## RAP1 GTPase activating protein (RAP1GAP) in Bos taurus [A0A3Q1MTG9]

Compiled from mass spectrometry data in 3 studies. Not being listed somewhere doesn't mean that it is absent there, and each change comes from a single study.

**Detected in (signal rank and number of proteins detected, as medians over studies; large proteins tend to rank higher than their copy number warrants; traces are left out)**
arcuate nucleus; no. 1700 of 4300 (1 study)
submandibular gland; no. 2200 of 3100 (1 study)
kidney; no. 3100 of 5200 (1 study)